## LOC100739163 – Uncharacterized protein, Sus scrofa [A0A287AZ91]

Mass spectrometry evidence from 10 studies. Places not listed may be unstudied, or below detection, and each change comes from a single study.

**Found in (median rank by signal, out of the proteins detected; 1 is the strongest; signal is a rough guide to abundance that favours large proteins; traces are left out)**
stomach pylorus [no. 35 of 3000 (1 study)]
ileum [no. 58 of 3300 (1 study)]
jejunum [no. 63 of 3500 (1 study)]
duodenum [no. 64 of 3500 (1 study)]
stomach fundus [no. 54 of 2400 (1 study)]
distal colon [no. 74 of 3200 (1 study)]
lung lower lobe [no. 96 of 3200 (1 study)]
proximal colon [no. 110 of 3500 (1 study)]
lung upper lobe [no. 100 of 2900 (1 study)]
lung [no. 100 of 2400 (1 study)]
airway leukocytes [no. 120 of 2400 (1 study)]
skeletal muscle [no. 220 of 1900 (2 studies, 200 to 250)]
cecum [no. 340 of 3500 (1 study)]
pituitary gland [no. 480 of 6400 (1 study)]
pancreas [no. 540 of 6000 (1 study)]
heart left ventricle [no. 360 of 1300 (1 study)]

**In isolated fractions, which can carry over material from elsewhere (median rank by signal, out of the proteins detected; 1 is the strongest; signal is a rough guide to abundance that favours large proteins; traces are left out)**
seminal plasma, extracellular vesicles [no. 180 of 1500 (2 studies, 110 to 260)]

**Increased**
backfat of Ningxiang barrow pigs | 240 days vs 60 days of age | 1.4x (n=3)